# eif4ebp3l Eukaryotic translation initiation factor 4E-binding protein 3-like in Danio rerio

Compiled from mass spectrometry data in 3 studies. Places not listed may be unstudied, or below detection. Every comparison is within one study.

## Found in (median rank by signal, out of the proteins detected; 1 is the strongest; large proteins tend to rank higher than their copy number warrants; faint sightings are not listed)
  ventricle — #2700 of 5000 (1 study)
  atrium — #3400 of 5300 (1 study)
  larval trunk — #3700 of 5700 (1 study)
  embryo — #4800 of 7700 (1 study)